Interaction partners of wild-type IFT140 versus a RAF1 control in human HEK293 cells

IFT140 is a subunit of intraflagellar transport complex A (IFT-A), which carries cargo from the ciliary tip back to the base and helps bring membrane proteins into cilia. Mutations in IFT140 cause ciliopathies that range from retinal dystrophy to skeletal disorders. N-terminally Strep/Flag-tagged wild-type IFT140 was stably expressed in HEK293 cells and purified on Strep-Tactin beads. An identically tagged RAF1, a kinase unrelated to cilia, was purified in parallel to mark proteins that bind non-specifically.

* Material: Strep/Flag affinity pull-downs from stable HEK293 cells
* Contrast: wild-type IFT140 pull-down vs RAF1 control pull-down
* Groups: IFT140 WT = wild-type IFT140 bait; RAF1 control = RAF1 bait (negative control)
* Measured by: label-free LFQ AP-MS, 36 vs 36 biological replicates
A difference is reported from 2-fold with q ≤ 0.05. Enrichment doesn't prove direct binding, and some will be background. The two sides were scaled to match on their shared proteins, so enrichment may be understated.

Of 2838 proteins compared, 5 were enriched.

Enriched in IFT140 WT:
gene name	protein	factor	consistent replicates	q
IFT140	Intraflagellar transport protein 140 homolog	160×	33/36	6e-17
WDR19	WD repeat-containing protein 19	63×	27/28	8e-13
IFT122	Intraflagellar transport protein 122 homolog	55×	33/33	7e-21
WDR35	WD repeat-containing protein 35	43×	33/33	5e-20
TTC21B	Tetratricopeptide repeat protein 21B	20×	27/28	2e-14

Besides the bait, the proteins recovered most specifically are four other IFT-A subunits: IFT122, WDR19 (IFT144), WDR35 (IFT121) and TTC21B (IFT139). This fits IFT140 being pulled down as part of an assembled IFT-A complex.